## RBM12B – RNA-binding protein 12B in Homo sapiens [Q8IXT5] (entries 1 to 238 of 715)

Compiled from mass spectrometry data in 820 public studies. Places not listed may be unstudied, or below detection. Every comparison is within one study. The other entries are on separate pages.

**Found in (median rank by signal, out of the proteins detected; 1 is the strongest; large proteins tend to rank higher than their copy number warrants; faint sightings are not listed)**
* D283 Med cells: #510 of 9600 (1 study)
* iPSC-derived neural cells: #550 of 8300 (1 study)
* medulloblastoma tumor: #820 of 8300 (1 study)
* iPSC-derived retinal pigment epithelium: #810 of 7600 (1 study)
* acute myeloid leukemia cells: #620 of 4300 (1 study)
* iPSC-derived neuronal cells: #840 of 7600 (1 study)
* EGI-1 cells: #770 of 5800 (1 study)
* NCI-H660 cells: #1000 of 9500 (1 study)
* iPSC-derived cardioids: #690 of 4600 (1 study)
* TEX cells: #880 of 6800 (1 study)
* OV231 cells: #930 of 7200 (1 study)
* proximal tubular epithelial cells: #890 of 6400 (1 study)
* Hs 578T cells: #860 of 5600 (2 studies, 610 to 1100)
* Flp-In T-REx 293 cells: #1100 of 8300 (1 study)
* giant cell tumor of bone cells: #1000 of 7000 (1 study)
* LNCaP AI cells: #1000 of 6700 (1 study)
* MEL202 R625G-DEG cells: #1200 of 7900 (1 study)
* OCI-Ly1 cells: #1200 of 7900 (1 study)
* N/TERT-1 keratinocytes: #1100 of 6900 (1 study)
* liver metastasis: #1100 of 7000 (1 study)
* BT-549 cells: #1000 of 5900 (4 studies, 590 to 1500)
* spleen: #770 of 3200 (1 study)
* Huh7 cells (Homo sapiens with MERS coronavirus): #1100 of 6900 (1 study)
* PEO1 cells: #1100 of 6300 (1 study)
* NCI-H929 cells: #1300 of 8500 (1 study)
* NALM-6 cells: #1300 of 8100 (1 study)
* A-498 cells: #1300 of 7400 (1 study)
* medulloblastoma: #1300 of 7700 (2 studies, 790 to 1900)
* NB1 cells: #1400 of 8300 (2 studies, 370 to 2400)
* prostate tumor orthograft (Homo sapiens with Mus musculus): #840 of 3000 (1 study)
* ventricular zone: #800 of 2600 (1 study)
* Huh7 cells (Homo sapiens with SARS coronavirus): #1300 of 6500 (1 study)
* JJN-3 cells: #1500 of 8400 (1 study)
* T-ALL cells: #1400 of 7500 (1 study)
* Hep3B2.1-7 cells: #1400 of 6600 (1 study)
* A549-hACE2 cells (Homo sapiens with Severe acute respiratory syndrome coronavirus 2): #1400 of 6700 (1 study)
* SK-N-BE(2) cells (Homo sapiens with Human alphaherpesvirus 3): #1300 of 5600 (1 study)
* iPSC-derived cardiac cells: #1400 of 6800 (1 study)
* cortical plate: #880 of 2600 (1 study)
* LS180 cells: #1800 of 11000 (1 study)
* TIG-3 cells: #1400 of 6700 (1 study)
* SNU-423 cells: #1400 of 6600 (1 study)
* HEK293T cells (Homo sapiens with Severe acute respiratory syndrome coronavirus 2): #1300 of 5200 (1 study)
* A549-hACE2 cells: #1500 of 6700 (1 study)
* LP-1 cells: #1600 of 8100 (1 study)
* 1BR3-hTERT cells: #1600 of 7400 (1 study)
* midbrain organoids: #1400 of 6300 (1 study)
* HEK293 Flp-In cells: #1700 of 8400 (1 study)
* BT-20 cells: #1600 of 8100 (1 study)
* brain organoids (Homo sapiens with Oropouche virus): #1300 of 5200 (1 study)
* MAST109 cells: #1700 of 8700 (1 study)
* anterior lens capsule: #1400 of 5500 (1 study)
* KCNR cells: #1700 of 8700 (1 study)
* osteosarcoma cells: #1600 of 7100 (1 study)
* HT-1080 cells: #1700 of 8200 (3 studies, 1500 to 2500)
* LM2 cells: #1600 of 7400 (1 study)
* WM239A cells: #1600 of 7200 (1 study)
* NCI-H1568 cells: #1600 of 7200 (1 study)
* VL-17A cells: #1500 of 6100 (1 study)
* Mast97 cells: #1800 of 8700 (1 study)
* SH-SY5Y cells: #1700 of 7500 (13 studies, middle half 1300 to 2100)
* RC-K8 cells: #1700 of 7800 (1 study)
* SK-N-BE(2) cells: #1400 of 5600 (1 study)
* SF188 cells: #1000 of 2800 (1 study)
* lung adenocarcinoma cells: #1600 of 7100 (2 studies, 480 to 2800)
* cultured cancer cells: #1800 of 8300 (1 study)
* KYSE-270 cells: #1800 of 8300 (1 study)
* embryonic stem cells: #1700 of 7100 (6 studies, 920 to 4600)
* pancreatic cancer cells: #1600 of 6300 (3 studies, 91 to 1800)
* TT cells: #1800 of 8100 (1 study)
* 1411H cells: #920 of 2100 (1 study)
* OVCAR-3 cells: #1900 of 8700 (2 studies, 930 to 2800)
* pluripotent stem cell-derived neurons: #1300 of 4100 (1 study)
* kidney tubular epithelial cells: #2000 of 9200 (1 study)
* COR-L24 cells: #1900 of 8500 (1 study)
* IMR-90 cells: #1800 of 7500 (1 study)
* bone marrow mesenchymal stem cells: #1800 of 7100 (1 study)
* THP-1 macrophages (Homo sapiens with Vaccinia virus): #1800 of 7200 (1 study)
* neurons: #1600 of 5800 (1 study)
* SK-MEL-28 cells: #2200 of 11000 (1 study)
* SK-MEL-2 cells: #1700 of 6600 (1 study)
* Merkel cell carcinoma xenograft tumor (Homo sapiens with Mus musculus): #2200 of 11000 (1 study)
* colon cancer cells: #1700 of 6100 (1 study)
* induced pluripotent stem cells: #1900 of 7700 (14 studies, middle half 1500 to 2300)
* cortical organoids: #1500 of 4900 (4 studies, 1300 to 2300)
* CHME3 cells: #1300 of 3800 (1 study)
* A375R cells: #1600 of 5600 (1 study)
* KBM-7 cells: #1900 of 7500 (1 study)
* stem cell-derived cerebral organoids: #1600 of 5600 (1 study)
* mammary xenograft tumor (Homo sapiens with Mus musculus): #2000 of 8100 (1 study)
* skull: #1300 of 3300 (1 study)
* white matter: #840 of 1400 (1 study)
* iPSC-derived astrocytes (Homo sapiens with JC polyomavirus): #1900 of 7600 (1 study)
* H441 cells: #1900 of 7600 (3 studies, 1200 to 2200)
* induced neurons: #1800 of 6700 (4 studies, 1500 to 2700)
* neural progenitor cells: #1900 of 7300 (3 studies, 1800 to 2400)
* dentate gyrus: #1600 of 4900 (1 study)
* Ishikawa cells: #1900 of 6800 (1 study)
* A375 cells: #1800 of 6000 (12 studies, middle half 1400 to 2300)
* OMM2.3 cells: #1300 of 3300 (1 study)
* cancer cell lines: #1900 of 6900 (2 studies, 1100 to 2700)
* HBLAK cells: #1100 of 2400 (1 study)
* U1 cells (Homo sapiens with Human immunodeficiency virus 1): #1800 of 6400 (1 study)
* SU.86.86 cells: #2000 of 7900 (1 study)
* OV81.2 cells: #2000 of 7200 (1 study)
* T2 cells: #1600 of 4700 (1 study)
* UM-UC-3 cells: #1500 of 4100 (2 studies, 1200 to 1800)
* EA.hy926 cells: #2100 of 7900 (2 studies, 1500 to 2600)
* DAOY cells: #1800 of 5900 (2 studies, 1600 to 2000)
* skin tumor: #1900 of 6500 (1 study)
* HSMM-C3 cells: #1500 of 4100 (1 study)
* BE(2)-C cells: #2000 of 7400 (1 study)
* double-positive cells: #1800 of 5800 (1 study)
* HFFF2 cells (Homo sapiens with Human betaherpesvirus 5): #1900 of 6800 (1 study)
* HEL92.1.7 cells: #1800 of 5800 (1 study)
* astrocytes (Homo sapiens with Human immunodeficiency virus 1 with Severe acute respiratory syndrome coronavirus 2): #1800 of 5600 (1 study)
* kidney organoids: #1500 of 4200 (1 study)
* K562 cells: #1900 of 6100 (21 studies, middle half 1600 to 2100)
* germinal vesicle oocytes: #1900 of 6000 (1 study)
* CHP-212 cells: #1000 of 1900 (1 study)
* HSC-6 cells: #1400 of 3200 (1 study)
* ARPE-19 cells: #2200 of 8300 (1 study)
* neuroblastoma cells: #1500 of 3800 (1 study)
* LGG275 astrocytoma cells: #1800 of 5300 (1 study)
* embryoid bodies: #2000 of 7200 (1 study)
* osteoblasts: #2000 of 7100 (1 study)
* OPM-2 cells: #2200 of 8100 (1 study)
* SCC-25 cells: #1400 of 3300 (1 study)
* gastric cancer cell lines: #2100 of 7500 (1 study)
* HAP1 cells: #2100 of 7100 (11 studies, middle half 1200 to 2300)
* Ewing sarcoma xenograft tumors (Homo sapiens with Mus musculus): #1800 of 5600 (1 study)
* cervical squamous cell carcinoma cells: #2000 of 6300 (1 study)
* fibroblasts (Homo sapiens with Murine respirovirus): #2100 of 7300 (1 study)
* MCF7 and T47D cells: #2100 of 7400 (1 study)
* iPSC-derived podocytes: #1400 of 3400 (1 study)
* glioblastoma stem cells: #1300 of 2900 (2 studies, 1200 to 1500)
* 1321N1 cells: #2600 of 11000 (1 study)
* H1944 cells: #1300 of 2700 (1 study)
* HCCLM3 cells: #1900 of 5800 (1 study)
* MCF7 cells: #2000 of 6100 (20 studies, middle half 1700 to 2300)
* ovarian clear cell carcinoma cells: #2000 of 6100 (1 study)
* RD cells: #2200 of 7700 (2 studies, 1800 to 2600)
* 2-cell embryo: #2000 of 6100 (1 study)
* RKO cells: #2000 of 6500 (6 studies, 1500 to 2800)
* lentoid bodies: #2400 of 8700 (1 study)
* A549 cells (Homo sapiens with Simian adenovirus Y25 with Severe acute respiratory syndrome coronavirus 2): #2000 of 6400 (1 study)
* pancreatic neuroendocrine neoplasm: #2100 of 7000 (1 study)
* KMS-34 cells: #1700 of 4700 (1 study)
* astrocytes (Homo sapiens with Severe acute respiratory syndrome coronavirus 2): #1900 of 5600 (1 study)
* fibroblasts (Homo sapiens with Human betaherpesvirus 5): #2100 of 6900 (1 study)
* RH36 cells: #1700 of 4300 (1 study)
* astrocytes: #1900 of 5600 (1 study)
* Flp-In 293 cells: #2200 of 7700 (1 study)
* A431 cells: #2300 of 8000 (2 studies, 1700 to 2800)
* iPS cells: #1600 of 3800 (4 studies, 1300 to 2800)
* A549-ACE2 cells (Homo sapiens with Severe acute respiratory syndrome coronavirus 2): #1900 of 5700 (3 studies, 1200 to 2600)
* retinal pigment epithelium: #2200 of 7100 (1 study)
* fibroblasts: #2200 of 7300 (3 studies, 2200 to 2900)
* THP-1 cells (Homo sapiens with Semliki Forest virus): #1800 of 4900 (1 study)
* diffuse intrinsic pontine glioma cells: #1300 of 2600 (1 study)
* MO3.13 cells: #1300 of 2400 (2 studies, 910 to 1600)
* OCI-AML3 cells: #1700 of 4300 (3 studies, 1300 to 2700)
* cerebral organoids: #2100 of 6100 (7 studies, 660 to 3000)
* Huh7 cells: #2200 of 7300 (10 studies, middle half 1900 to 2600)
* hESC-derived organoids: #2200 of 7200 (1 study)
* SW1710 cells: #1300 of 2500 (1 study)
* iPSC-derived neurons: #2200 of 6800 (6 studies, 1100 to 3600)
* naive T cells: #1900 of 5400 (1 study)
* Ramos cells: #2000 of 5500 (2 studies, 1800 to 2200)
* MDA-MB-231 cells: #2000 of 5800 (20 studies, middle half 1500 to 2900)
* KG-1a cells: #2000 of 6000 (1 study)
* peripheral blood AML blasts: #2000 of 5500 (1 study)
* T47D cells: #2000 of 5700 (4 studies, 900 to 3400)
* iPSC-derived cortical neurons: #2000 of 5500 (2 studies, 1700 to 2200)
* cultured adipocytes: #2100 of 6000 (1 study)
* VM-Cub-1 cells: #1300 of 2400 (1 study)
* iPSC-derived endothelial cells: #2200 of 6700 (1 study)
* VCaP cells: #2100 of 6300 (2 studies, 1000 to 3200)
* T24 cells: #2400 of 7700 (2 studies, 1300 to 3500)
* HCT116 cells: #2100 of 6000 (25 studies, middle half 1500 to 2500)
* U937 cells: #2100 of 5800 (5 studies, 1000 to 2900)
* MEG-01 cells: #2300 of 7300 (2 studies, 2200 to 2500)
* prostate cancer cells: #2500 of 8400 (2 studies, 2300 to 2700)
* HEK293T cells: #2000 of 5600 (35 studies, middle half 1600 to 2600)
* NLF cells: #1600 of 3600 (1 study)
* A2780 cells: #2300 of 7300 (3 studies, 2200 to 3000)
* LNCaP cells: #2200 of 6500 (4 studies, 1700 to 4000)
* A549 cells (Homo sapiens with Human adenovirus C serotype 5): #2000 of 5600 (1 study)
* WaGa cells (Homo sapiens with Merkel cell polyomavirus): #1800 of 4200 (1 study)
* MOLT-4 cells: #2000 of 5600 (2 studies, 1800 to 2300)
* PSN1 cells: #2600 of 8900 (1 study)
* EBC-1 cells: #2300 of 7100 (1 study)
* HPAC cells: #2100 of 6100 (1 study)
* ERα-CALUX cells: #1900 of 4700 (1 study)
* U2OS cells: #2000 of 5400 (17 studies, middle half 1700 to 2800)
* neural stem cells: #2500 of 8400 (2 studies, 2100 to 3000)
* peripheral blood mononuclear cells: #2200 of 6100 (4 studies, 1400 to 4400)
* U-87 MG cells: #2400 of 7400 (3 studies, 1500 to 2400)
* A549-ACE2 cells (Homo sapiens with Severe acute respiratory syndrome-related coronavirus): #2100 of 5700 (1 study)
* OVCAR-8 cells: #2200 of 6300 (2 studies, 2000 to 2400)
* 22Rv1 cells: #2000 of 5200 (5 studies, 770 to 2400)
* SNU-C5 cells (Homo sapiens with Escherichia coli): #2700 of 9100 (1 study)
* bone marrow plasma cells: #2100 of 5900 (1 study)
* AML blasts: #2100 of 5800 (2 studies, 1500 to 2700)
* Calu-3 cells: #2400 of 7400 (2 studies, 2100 to 2800)
* ES-2 cells: #1900 of 4800 (1 study)
* HMC3 cells: #2500 of 8100 (2 studies, 2300 to 2700)
* GAMG cells: #2300 of 7000 (2 studies, 2100 to 2600)
* transplanted colon organoids: #1900 of 4700 (1 study)
* SeAx cells: #1700 of 3500 (1 study)
* hTERT RPE-1 cells: #2400 of 7100 (3 studies, 2000 to 3500)
* T-REx-293 cells: #2400 of 7100 (2 studies, 2200 to 2500)
* colon organoids: #2400 of 7500 (1 study)
* H1792 cells: #1500 of 2900 (1 study)
* KG-1 cells: #2200 of 6000 (1 study)
* MKL-1 cells (Homo sapiens with Merkel cell polyomavirus): #1800 of 3900 (1 study)
* MDA-MB-468 cells: #2300 of 6700 (3 studies, 2300 to 2600)
* iPSC-derived astrocytes: #2300 of 6800 (4 studies, 1900 to 3500)
* AML cells: #2200 of 5800 (4 studies, 2000 to 2400)
* NCI-H838 cells: #1600 of 3100 (1 study)
* peripheral blood leukemia cells: #2100 of 5600 (3 studies, 1900 to 2300)
* ME-1 cells: #2200 of 5800 (1 study)
* SET-2 cells: #2200 of 5900 (1 study)
* blastocyst: #2200 of 5800 (1 study)
* MDA-MB-231-LM2 cells: #2100 of 5600 (1 study)
* OCI-AML2 cells: #2100 of 5200 (2 studies, 1600 to 2500)
* EOL-1 cells: #2200 of 5900 (1 study)
* A549 cells (Homo sapiens with Influenza B virus): #2100 of 5300 (1 study)
* glioma stem cells: #2400 of 7000 (3 studies, 2200 to 2400)
* HFFF2 cells: #2300 of 6700 (1 study)
* 293T cells: #2100 of 5400 (2 studies, 1600 to 2600)
* Panc 10.05 cells: #2100 of 5500 (1 study)
* ML-2 cells: #2200 of 5800 (1 study)
* HL-60 cells: #2100 of 5500 (4 studies, 1800 to 2400)
* C-28/I2 cells: #1800 of 3800 (1 study)
* HEK293 cells: #2400 of 7100 (32 studies, middle half 2000 to 2700)
* glioblastoma cells: #2300 of 6400 (5 studies, 1800 to 3500)
* SIG-M5 cells: #2200 of 5800 (1 study)